## DG 18:2_19:0

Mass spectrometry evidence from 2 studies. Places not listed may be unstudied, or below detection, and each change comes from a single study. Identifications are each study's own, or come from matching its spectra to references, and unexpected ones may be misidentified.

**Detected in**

  inguinal adipose tissue (Mus musculus)	1 study
  perigonadal adipose tissue (Mus musculus)	1 study
  liver (Mus musculus)	1 study
  liver tumor (Mus musculus)	1 study